Title: N,N-Dimethyl-Pro-Pro

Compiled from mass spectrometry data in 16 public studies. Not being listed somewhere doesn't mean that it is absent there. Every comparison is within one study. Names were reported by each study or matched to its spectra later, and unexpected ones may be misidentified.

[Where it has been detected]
- blood plasma (Homo sapiens); 3 studies
- skeletal muscle (Bos taurus); 2 studies
- blood serum (Mus musculus); 2 studies
- right ventricle (Rattus norvegicus); 2 studies
- MDCK cells (Canis lupus familiaris); 1 study
- cerebrospinal fluid (Homo sapiens); 1 study
- cecum (Mus musculus with Escherichia coli); 1 study
- cecum (Mus musculus); 1 study
- heart (Mus musculus); 1 study
- stomach contents (Mus musculus); 1 study
- proximal small intestine contents (Mus musculus); 1 study
- mid small intestine contents (Mus musculus); 1 study
- distal small intestine contents (Mus musculus); 1 study
- gastrocnemius muscle (Mus musculus); 1 study
- blood plasma (Rattus norvegicus); 1 study

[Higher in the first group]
- amoxicillin vs vehicle, in luminal contents of the cecum of C57BL/6 mice: 46x (n=6)
- amoxicillin vs vehicle, in luminal contents of the colon of C57BL/6 mice: 18x (n=5)
- amoxicillin vs vehicle, in luminal contents of the distal small intestine of C57BL/6 mice: 5.1x (n=6)
- Exoc5 knockdown vs control, in canine MDCK kidney cells: 1.6x (n=6)
- pasture-finished vs grain-finished, in cooked pectoralis profundus muscle of Black Angus cattle: 2.1x (n=18)